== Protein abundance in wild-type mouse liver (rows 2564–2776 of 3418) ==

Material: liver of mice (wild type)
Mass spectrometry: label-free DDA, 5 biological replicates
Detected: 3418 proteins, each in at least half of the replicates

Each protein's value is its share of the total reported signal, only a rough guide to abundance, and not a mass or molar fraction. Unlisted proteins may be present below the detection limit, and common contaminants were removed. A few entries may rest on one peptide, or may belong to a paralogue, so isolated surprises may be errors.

2564. Slc39a7 (Zinc transporter SLC39A7) [9.6 ppm]
2565. Fhit (Bis(5'-adenosyl)-triphosphatase) [9.6 ppm]
2566. Sirpa (Tyrosine-protein phosphatase non-receptor type substrate 1) [9.5 ppm]
2567. Ecsit (Evolutionarily conserved signaling intermediate in Toll pathway, mitochondrial) [9.5 ppm]
2568. Pgam2 (Phosphoglycerate mutase 2) [9.5 ppm]
2569. Tns3 (Tensin-3) [9.5 ppm]
2570. Elac2 (Zinc phosphodiesterase ELAC protein 2) [9.5 ppm]
2571. Grb14 (Growth factor receptor-bound protein 14) [9.5 ppm]
2572. Snx1 (Sorting nexin-1) [9.5 ppm]
2573. Tmem115 (Transmembrane protein 115) [9.5 ppm]
2574. Pofut1 (GDP-fucose protein O-fucosyltransferase 1) [9.4 ppm]
2575. Sdf4 (45 kDa calcium-binding protein) [9.4 ppm]
2576. Eif2b1 (Translation initiation factor eIF2B subunit alpha) [9.4 ppm]
2577. Ddx42 (ATP-dependent RNA helicase DDX42) [9.3 ppm]
2578. Dido1 (Death-inducer obliterator 1) [9.3 ppm]
2579. St6gal1 (Beta-galactoside alpha-2,6-sialyltransferase 1) [9.3 ppm]
2580. Mrpl32 (Large ribosomal subunit protein bL32m) [9.3 ppm]
2581. Dnajc7 (DnaJ homolog subfamily C member 7) [9.3 ppm]
2582. Ccdc51 (Mitochondrial potassium channel) [9.3 ppm]
2583. Psip1 (PC4 and SFRS1-interacting protein) [9.3 ppm]
2584. Ppic (Peptidyl-prolyl cis-trans isomerase C) [9.3 ppm]
2585. Baat (Bile acid-CoA:amino acid N-acyltransferase) [9.3 ppm]
2586. Tma7 (Translation machinery-associated protein 7) [9.3 ppm]
2587. Dag1 (Dystroglycan 1) [9.2 ppm]
2588. Emc6 (ER membrane protein complex subunit 6) [9.2 ppm]
2589. Flad1 (FAD synthase) [9.2 ppm]
2590. Vcpip1 (Deubiquitinating protein VCPIP1) [9.2 ppm]
2591. Ptges2 (Prostaglandin E synthase 2) [9.1 ppm]
2592. Rigi (Antiviral innate immune response receptor RIG-I) [9.1 ppm]
2593. Bnip1 (Vesicle transport protein SEC20) [9.1 ppm]
2594. Pex3 (Peroxisomal biogenesis factor 3) [9.1 ppm]
2595. Casp7 (Caspase-7) [9.1 ppm]
2596. Tvp23b (Golgi apparatus membrane protein TVP23 homolog B) [9.1 ppm]
2597. Vta1 (Vacuolar protein sorting-associated protein VTA1 homolog) [9 ppm]
2598. Nudcd1 (NudC domain-containing protein 1) [9 ppm]
2599. Tmem160 (Transmembrane protein 160) [9 ppm]
2600. Snx9 (Sorting nexin-9) [9 ppm]
2601. Isg15 (Ubiquitin-like protein ISG15) [9 ppm]
2602. Mmgt1 (ER membrane protein complex subunit 5) [8.9 ppm]
2603. Sart3 (Spliceosome associated factor 3, U4/U6 recycling protein) [8.9 ppm]
2604. Nme3 (Nucleoside diphosphate kinase 3) [8.9 ppm]
2605. Efl1 (Elongation factor-like GTPase 1) [8.9 ppm]
2606. Dtx3l (E3 ubiquitin-protein ligase DTX3L) [8.9 ppm]
2607. Nudt12 (NAD-capped RNA hydrolase NUDT12) [8.9 ppm]
2608. Mrpl2 (Large ribosomal subunit protein uL2m) [8.8 ppm]
2609. Epb41l3 (Band 4.1-like protein 3) [8.8 ppm]
2610. Coq8b (Atypical kinase COQ8B, mitochondrial) [8.8 ppm]
2611. Prelp (Prolargin) [8.7 ppm]
2612. Gns (N-acetylglucosamine-6-sulfatase) [8.7 ppm]
2613. Nufip2 (FMR1-interacting protein NUFIP2) [8.7 ppm]
2614. Fam114a2 (Protein FAM114A2) [8.7 ppm]
2615. Prkra (Interferon-inducible double-stranded RNA-dependent protein kinase activator A) [8.6 ppm]
2616. Itm2b (Integral membrane protein 2B) [8.6 ppm]
2617. Pnpt1 (Polyribonucleotide nucleotidyltransferase 1, mitochondrial) [8.6 ppm]
2618. Golga5 (Golgin subfamily A member 5) [8.6 ppm]
2619. Stk38 (Serine/threonine-protein kinase 38) [8.6 ppm]
2620. Vps35l (VPS35 endosomal protein-sorting factor-like) [8.6 ppm]
2621. Tm9sf3 (Transmembrane 9 superfamily member 3) [8.6 ppm]
2622. Rela (Transcription factor p65) [8.6 ppm]
2623. Diablo (Diablo IAP-binding mitochondrial protein) [8.6 ppm]
2624. Ckap5 (Cytoskeleton-associated protein 5) [8.6 ppm]
2625. Ctnna2 (Catenin alpha-2) [8.6 ppm]
2626. Lamb1 (Laminin subunit beta-1) [8.6 ppm]
2627. Hspbp1 (Hsp70-binding protein 1) [8.6 ppm]
2628. Timmdc1 (Complex I assembly factor TIMMDC1, mitochondrial) [8.5 ppm]
2629. Tmem254 (Transmembrane protein 254) [8.5 ppm]
2630. Msr1 (Macrophage scavenger receptor types I and II) [8.5 ppm]
2631. Myh11 (Myosin-11) [8.5 ppm]
2632. Trir (Telomerase RNA component interacting RNase) [8.5 ppm]
2633. Cmtm8 (CKLF-like MARVEL transmembrane domain-containing protein 8) [8.5 ppm]
2634. Farp1 (FERM, ARHGEF and pleckstrin domain-containing protein 1) [8.4 ppm]
2635. Mrps2 (Small ribosomal subunit protein uS2m) [8.4 ppm]
2636. Stmp1 (Short transmembrane mitochondrial protein 1) [8.4 ppm]
2637. Ppfibp1 (Liprin-beta-1) [8.4 ppm]
2638. Csk (Tyrosine-protein kinase CSK) [8.4 ppm]
2639. Tmem259 (Membralin) [8.4 ppm]
2640. Rab43 (Ras-related protein Rab-43) [8.4 ppm]
2641. Rxra (Retinoic acid receptor RXR-alpha) [8.4 ppm]
2642. Nr3c1 (Glucocorticoid receptor) [8.3 ppm]
2643. Ssrp1 (FACT complex subunit SSRP1) [8.3 ppm]
2644. Srrt (Serrate RNA effector molecule homolog) [8.3 ppm]
2645. Tuba8 (Tubulin alpha-8 chain) [8.3 ppm]
2646. Akap12 (A-kinase anchor protein 12) [8.2 ppm]
2647. Vac14 (Protein VAC14 homolog) [8.2 ppm]
2648. Myh3 (Myosin-3) [8.2 ppm]
2649. Chmp5 (Charged multivesicular body protein 5) [8.2 ppm]
2650. Akap9 (A-kinase anchor protein 9) [8.2 ppm]
2651. Selenos (Selenoprotein S) [8.2 ppm]
2652. Smarcb1 (SWI/SNF-related matrix-associated actin-dependent regulator of chromatin subfamily B member 1) [8.2 ppm]
2653. S100a13 (Protein S100-A13) [8.1 ppm]
2654. Tmlhe (Trimethyllysine dioxygenase, mitochondrial) [8.1 ppm]
2655. Gtf3c4 (General transcription factor 3C polypeptide 4) [8.1 ppm]
2656. Cpt1b (Carnitine O-palmitoyltransferase 1, muscle isoform) [8.1 ppm]
2657. Mrpl3 (Large ribosomal subunit protein uL3m) [8.1 ppm]
2658. Ubac2 (Ubiquitin-associated domain-containing protein 2) [8 ppm]
2659. Cryab (Alpha-crystallin B chain) [8 ppm]
2660. Numb (Protein numb homolog) [8 ppm]
2661. Dnajc9 (DnaJ homolog subfamily C member 9) [8 ppm]
2662. Sdhd (Succinate dehydrogenase [ubiquinone] cytochrome b small subunit, mitochondrial) [8 ppm]
2663. Rps29 (Small ribosomal subunit protein uS14) [7.9 ppm]
2664. Nanp (N-acylneuraminate-9-phosphatase) [7.9 ppm]
2665. Slc6a12 (Sodium- and chloride-dependent betaine transporter) [7.9 ppm]
2666. Pnliprp1 (Inactive pancreatic lipase-related protein 1) [7.9 ppm]
2667. Rnf40 (E3 ubiquitin-protein ligase BRE1B) [7.8 ppm]
2668. C8g (Complement component C8 gamma chain) [7.8 ppm]
2669. Nfia (Nuclear factor 1 A-type) [7.8 ppm]
2670. Sec62 (Translocation protein SEC62) [7.8 ppm]
2671. Med13 (Mediator of RNA polymerase II transcription subunit 13) [7.8 ppm]
2672. Cdo1 (Cysteine dioxygenase type 1) [7.8 ppm]
2673. U2af1l4 (Splicing factor U2AF 26 kDa subunit) [7.8 ppm]
2674. Gigyf2 (GRB10-interacting GYF protein 2) [7.8 ppm]
2675. Tysnd1 (Peroxisomal leader peptide-processing protease) [7.8 ppm]
2676. Rabep1 (Rab GTPase-binding effector protein 1) [7.8 ppm]
2677. Cr1l (Complement component receptor 1-like protein) [7.8 ppm]
2678. Ppp6r1 (Serine/threonine-protein phosphatase 6 regulatory subunit 1) [7.7 ppm]
2679. Tm9sf1 (Transmembrane 9 superfamily member 1) [7.7 ppm]
2680. Pycard (Apoptosis-associated speck-like protein containing a CARD) [7.7 ppm]
2681. Ptges3 (Prostaglandin E synthase 3) [7.7 ppm]
2682. Ubfd1 (Ubiquitin domain-containing protein UBFD1) [7.7 ppm]
2683. Osbpl9 (Oxysterol-binding protein-related protein 9) [7.7 ppm]
2684. Gltpd2 (Glycolipid transfer protein domain-containing protein 2) [7.6 ppm]
2685. Tbcd (Tubulin-specific chaperone D) [7.6 ppm]
2686. Pdzd11 (PDZ domain-containing protein 11) [7.6 ppm]
2687. Znrd2 (Protein ZNRD2) [7.6 ppm]
2688. Grb10 (Growth factor receptor-bound protein 10) [7.6 ppm]
2689. Rala (Ras-related protein Ral-A) [7.6 ppm]
2690. Ero1b (ERO1-like protein beta) [7.6 ppm]
2691. Dynlt1 (Dynein light chain Tctex-type 1) [7.5 ppm]
2692. Emc3 (ER membrane protein complex subunit 3) [7.5 ppm]
2693. Slc25a25 (Mitochondrial adenyl nucleotide antiporter SLC25A25) [7.5 ppm]
2694. Afg3l1 (Mitochondrial inner membrane m-AAA protease component AFG3L1) [7.5 ppm]
2695. Tor1a (Torsin-1A) [7.5 ppm]
2696. Lsp1 (Lymphocyte-specific protein 1) [7.5 ppm]
2697. Hgs (Hepatocyte growth factor-regulated tyrosine kinase substrate) [7.4 ppm]
2698. Ube2m (NEDD8-conjugating enzyme Ubc12) [7.4 ppm]
2699. Lancl2 (LanC-like protein 2) [7.4 ppm]
2700. Itgb3 (Integrin beta-3) [7.4 ppm]
2701. Mcmbp (Mini-chromosome maintenance complex-binding protein) [7.4 ppm]
2702. Prpf31 (U4/U6 small nuclear ribonucleoprotein Prp31) [7.4 ppm]
2703. Usp30 (Ubiquitin carboxyl-terminal hydrolase 30) [7.4 ppm]
2704. Slc6a13 (Sodium- and chloride-dependent GABA transporter 2) [7.3 ppm]
2705. C1rl (Complement C1r subcomponent-like protein) [7.3 ppm]
2706. Exosc5 (Exosome complex component RRP46) [7.3 ppm]
2707. Kif1c (Kinesin-like protein KIF1C) [7.3 ppm]
2708. Pxn (Paxillin) [7.3 ppm]
2709. Eng (Endoglin) [7.2 ppm]
2710. Msmo1 (Methylsterol monooxygenase 1) [7.2 ppm]
2711. Pgpep1 (Pyroglutamyl-peptidase 1) [7.2 ppm]
2712. Rab13 (Ras-related protein Rab-13) [7.1 ppm]
2713. Uba5 (Ubiquitin-like modifier-activating enzyme 5) [7.1 ppm]
2714. Ngly1 (Peptide-N(4)-(N-acetyl-beta-glucosaminyl)asparagine amidase) [7.1 ppm]
2715. Lhpp (Phospholysine phosphohistidine inorganic pyrophosphate phosphatase) [7 ppm]
2716. Parp12 (Protein mono-ADP-ribosyltransferase PARP12) [7 ppm]
2717. Snrnp40 (U5 small nuclear ribonucleoprotein 40 kDa protein) [7 ppm]
2718. Snap29 (Synaptosomal-associated protein 29) [7 ppm]
2719. Gna11 (Guanine nucleotide-binding protein subunit alpha-11) [7 ppm]
2720. Usp36 (Ubiquitin carboxyl-terminal hydrolase 36) [7 ppm]
2721. Hdhd5 (Haloacid dehalogenase-like hydrolase domain-containing 5) [7 ppm]
2722. Zbp1 (Z-DNA-binding protein 1) [7 ppm]
2723. Ciao1 (Probable cytosolic iron-sulfur protein assembly protein CIAO1) [6.9 ppm]
2724. Prorsd1 (Prolyl-tRNA synthetase associated domain-containing protein 1) [6.9 ppm]
2725. Man2c1 (Alpha-mannosidase 2C1) [6.9 ppm]
2726. Q9CRC3 (UPF0235 protein C15orf40 homolog) [6.9 ppm]
2727. Rpa1 (Replication protein A 70 kDa DNA-binding subunit) [6.9 ppm]
2728. Mcl1 (Induced myeloid leukemia cell differentiation protein Mcl-1 homolog) [6.9 ppm]
2729. Tnpo3 (Transportin-3) [6.8 ppm]
2730. Strn3 (Striatin-3) [6.8 ppm]
2731. Mrpl16 (Large ribosomal subunit protein uL16m) [6.8 ppm]
2732. Lactb (Serine beta-lactamase-like protein LACTB, mitochondrial) [6.8 ppm]
2733. Mgll (Monoglyceride lipase) [6.8 ppm]
2734. Ddx3y (ATP-dependent RNA helicase DDX3Y) [6.8 ppm]
2735. Usp10 (Ubiquitin carboxyl-terminal hydrolase 10) [6.8 ppm]
2736. Myo6 (Unconventional myosin-VI) [6.8 ppm]
2737. Slc4a4 (Electrogenic sodium bicarbonate cotransporter 1) [6.8 ppm]
2738. Sirt3 (NAD-dependent protein deacetylase sirtuin-3) [6.8 ppm]
2739. Nadsyn1 (Glutamine-dependent NAD(+) synthetase) [6.8 ppm]
2740. Deptor (DEP domain-containing mTOR-interacting protein) [6.8 ppm]
2741. Arrb1 (Beta-arrestin-1) [6.8 ppm]
2742. Mvk (Mevalonate kinase) [6.7 ppm]
2743. Sumo2 (Small ubiquitin-related modifier 2) [6.7 ppm]
2744. Fam107b (Protein FAM107B) [6.7 ppm]
2745. Vps26b (Vacuolar protein sorting-associated protein 26B) [6.7 ppm]
2746. Rcc2 (Protein RCC2) [6.7 ppm]
2747. Sqle (Squalene monooxygenase) [6.7 ppm]
2748. Cog2 (Conserved oligomeric Golgi complex subunit 2) [6.6 ppm]
2749. Smad2 (Mothers against decapentaplegic homolog 2) [6.6 ppm]
2750. Erlin1 (Erlin-1) [6.6 ppm]
2751. Prpf6 (Pre-mRNA-processing factor 6) [6.6 ppm]
2752. Dbn1 (Drebrin) [6.6 ppm]
2753. Mrpl21 (Large ribosomal subunit protein bL21m) [6.6 ppm]
2754. Prkaa1 (5'-AMP-activated protein kinase catalytic subunit alpha-1) [6.6 ppm]
2755. Gfm2 (Ribosome-releasing factor 2, mitochondrial) [6.6 ppm]
2756. Gng12 (Guanine nucleotide-binding protein G(I)/G(S)/G(O) subunit gamma-12) [6.6 ppm]
2757. Scamp2 (Secretory carrier-associated membrane protein 2) [6.6 ppm]
2758. Ppp1r12c (Protein phosphatase 1 regulatory subunit 12C) [6.6 ppm]
2759. Sh3bgrl3 (SH3 domain-binding glutamic acid-rich-like protein 3) [6.6 ppm]
2760. Rras (Ras-related protein R-Ras) [6.6 ppm]
2761. Mcts1 (Malignant T-cell-amplified sequence 1) [6.5 ppm]
2762. Abhd12 (Lysophosphatidylserine lipase ABHD12) [6.5 ppm]
2763. Pax1 (Paired box protein Pax-1) [6.5 ppm]
2764. Serpina1a (Alpha-1-antitrypsin 1-1) [6.5 ppm]
2765. Mycbp (c-Myc-binding protein) [6.5 ppm]
2766. Cryzl1 (Quinone oxidoreductase-like protein 1) [6.4 ppm]
2767. Znrf2 (E3 ubiquitin-protein ligase ZNRF2) [6.4 ppm]
2768. Larp7 (La-related protein 7) [6.4 ppm]
2769. Tex264 (Testis-expressed protein 264 homolog) [6.4 ppm]
2770. Faf1 (FAS-associated factor 1) [6.4 ppm]
2771. Nlrx1 (NLR family member X1) [6.4 ppm]
2772. Mrfap1 (MORF4 family-associated protein 1) [6.3 ppm]
2773. Mtif2 (Translation initiation factor IF-2, mitochondrial) [6.3 ppm]
2774. Mtm1 (Myotubularin) [6.3 ppm]
2775. Trappc3 (Trafficking protein particle complex subunit 3) [6.3 ppm]
2776. Pld3 (5'-3' exonuclease PLD3) [6.3 ppm]